## IL13RA1 (Interleukin-13 receptor subunit alpha-1), Homo sapiens

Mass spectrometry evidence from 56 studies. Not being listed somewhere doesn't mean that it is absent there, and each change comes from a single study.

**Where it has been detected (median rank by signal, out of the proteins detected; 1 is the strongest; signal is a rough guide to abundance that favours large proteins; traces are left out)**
- urine | rank 970 of 2000 (5 studies, 670 to 1100)
- BT-549 cells | rank 2500 of 7500 (1 study)
- Huh7 cells | rank 3800 of 9100 (2 studies, 2900 to 4800)
- PANC-1 cells | rank 3600 of 7200 (2 studies, 3100 to 4000)
- HepG2 cells | rank 3800 of 6900 (2 studies, 3400 to 4200)
- induced hepatocytes | rank 3600 of 5900 (1 study)
- LS1034 cells | rank 4200 of 7900 (1 study)
- HT-29 cells | rank 4100 of 6800 (1 study)
- BT-20 cells | rank 4500 of 8100 (1 study)
- Ewing sarcoma cells | rank 4500 of 7300 (1 study)
- LM2 cells | rank 4700 of 7400 (1 study)
- MIA PaCa-2 cells | rank 4500 of 6500 (2 studies, 4200 to 4800)
- IMR-90 cells | rank 4900 of 7500 (1 study)
- RKO cells | rank 4900 of 7300 (1 study)
- cholangiocytes | rank 5100 of 7500 (1 study)
- iPSC-derived macrophages | rank 5800 of 9100 (1 study)
- MDA-MB-468 cells | rank 6800 of 11000 (1 study)

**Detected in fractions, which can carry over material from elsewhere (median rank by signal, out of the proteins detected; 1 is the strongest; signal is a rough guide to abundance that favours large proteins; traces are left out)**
- MIA PaCa-2 cells, cell surface | rank 370 of 1300 (1 study)
- blood plasma, depleted of abundant proteins | rank 590 of 2000 (2 studies, 300 to 880)
- A549 cells, early endosomes (Homo sapiens with Influenza A virus) | rank 2000 of 7400 (1 study)

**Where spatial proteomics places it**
- plasma membrane | SGBS preadipocytes

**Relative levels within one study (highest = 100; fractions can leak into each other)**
- pleura cancer cell lines 100, thyroid cancer cells 84, central nervous system cancer cell lines 83, esophagus cancer cell lines 79, down to haematopoietic and lymphoid cancer cell lines 17
- BT-549 cells 100, HCC1954 cells 55, HCC1569 cells 53, MCF7 cells 50, down to LCC2 cells 31
- BT-20 cells 100, MCF7 cells 76, HCC1143 cells 74, HCC38 cells 71, down to T47D cells 43
- BT-549 cells 100, MDA-MB-231 cells 44, MDA-MB-468 cells 37, HCC2157 cells 28, down to HCC1599 cells 22

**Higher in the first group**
- gemcitabine plus JNK-IN-8 vs gemcitabine alone, in human A375 melanoma cells: 2x (n=3)
- 1% O2 vs 20% O2 for 7 days, in primary human coronary artery endothelial cells cultured for 7 days: quantified only in 1% O2 (n=5)
- Torin plus ATR inhibitor vs Torin alone, in cultured human cells (FamB set): 1.9x (n=4)
- STM METTL3 inhibitor vs DMSO, in cultured human cells: 1.6x (n=4)
- LYSET knockout vs wild type, in lysosomes purified from human HEK293T cells: 8.9x (n=3)
- RSL3 vs vehicle (DMSO), in human HT-1080 fibrosarcoma cells: 1.4x (n=3)
- 10 mM FAC vs untreated, in human Huh7 hepatoma cells: 2.5x (n=4)
- 1 mM FAC with copper vs untreated, in human Huh7 hepatoma cells: 1.5x (n=4)
- 10 mM FAC with copper vs untreated, in human Huh7 hepatoma cells: 2.3x (n=4)
- induced hepatocytes vs iPSCs, both control, in induced hepatocytes differentiated from human iPSCs in culture vs human induced pluripotent stem cells: quantified only in iHep control (n=5)
- MYLIP knockdown vs non-targeting control, in lysosomes isolated by Lyso-IP from human K562 CRISPRi cells (total lysosomal extract): 2x (n=3)
- ATP6V1E1 knockdown vs non-targeting control, in lysosomes isolated by Lyso-IP from human K562 CRISPRi cells (total lysosomal extract): 3.5x (n=3)
- palbociclib (7 days) vs DMSO, in serum-containing medium, in human MDA-MB-231 breast cancer cells: 3.1x (n=2)
- palbociclib (7 days) vs DMSO, serum-free medium for the last 24 h, in human MDA-MB-231 breast cancer cells: 1.9x (n=3)
- EZH2 inhibitor vs DMSO, in human OCI-Ly8 diffuse large B cell lymphoma cells: 1.8x (n=4)
- DOT1L inhibitor plus EZH2 inhibitor vs DMSO, in human OCI-Ly8 diffuse large B cell lymphoma cells: 2.6x (n=4)
- PRLX-93936 (500 nM, 10 h) vs DMSO, in human PANC-1 pancreatic cancer cells: 1.9x (n=3)
- differentiation for 10 days vs undifferentiated, wild type, in human SH-SY5Y neuroblastoma cells: 1.9x (n=3)
- acidic pH 6.4 vs pH 7.4, both in hypoxia, in human SW1222 colorectal cancer cells: 2x (n=3)
- chloroquine vs untreated, in small extracellular vesicles from human triple-negative breast cancer cells: 1.5x (n=3)
- chloroquine vs untreated, both in MAP1LC3B knockout, in small extracellular vesicles from human triple-negative breast cancer cells: 1.5x (n=2)

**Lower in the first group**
- hypoxia (1% O2, 1 week) vs normoxia (21% O2), in human HEK293 wild-type cells: 1.6x (n=3)
- vaccinia virus infection (18 h) vs mock, in human HFFF-TERT fibroblasts, cell-surface glycoprotein enrichment: 1.8x (n=2)
- narciclasine (24 h) vs DMSO, in human HMC3 microglial cells: 2x (n=3)
- Torin2 (24 h) vs DMSO, in human HMC3 microglial cells: 1.6x (n=3)
- Inflachromene (5 days) vs untreated, in proliferative early-passage human IMR90 lung fibroblasts: 2x (n=3)
- DMAG-17 (3 days) vs untreated, in proliferative early-passage human IMR90 lung fibroblasts: 1.5x (n=3)
- iPSC 201B7 vs parental dermal fibroblasts, in human induced pluripotent stem cells 201B7 vs human dermal fibroblasts HDF1388 in culture: 2.2x (n=3)
- LPS (6 h) vs unstimulated, in human iPSC-derived macrophages (KOLF2 line) differentiated in culture: 2.3x (n=3)
- 500 nM brequinar (7 days) vs DMSO, in human PaTu-8902 pancreatic cancer cells: 1.3x (n=3)
- 5 uM brequinar (7 days) vs DMSO, in human PaTu-8902 pancreatic cancer cells: 2x (n=3)
- TBXT-inhibiting DARPin D4 vs control DARPin E3_5, both with IGFBP3 knockout, in human UM-Chor1 chordoma cells expressing Cas9: 1.9x (n=3)

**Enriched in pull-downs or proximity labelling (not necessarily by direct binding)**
- HA-SARS-CoV-2 ORF3 pull-down vs control pull-down, in anti-HA pull-downs from human A549 cells expressing HA-tagged viral proteins: quantified only in SARS2 ORF3 (n=4)
- anti-PD-L1 proximity biotinylation pull-down vs IgG1 isotype control, in streptavidin pull-downs of surface proximity-biotinylated proteins from human BLM melanoma cells: 4.4x (n=3)

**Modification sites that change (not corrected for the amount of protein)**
- S415 phosphorylation (P78552): vvDD-IL2 vaccinia virus infection vs mock, in human PANC-1 pancreatic carcinoma cells: 1.4x lower (n=4)
- S415 phosphorylation (P78552): copanlisib plus subasumstat (24 h) vs vehicle control (24 h), in human pancreatic ductal adenocarcinoma cells: 2.2x higher (n=3)
- Y405 phosphotyrosine (P78552): ETC-159 (56 h) vs vehicle, in orthotopic xenograft tumours of human HPAF-II pancreatic cancer cells in NSG mice: 1.7x lower (n=5)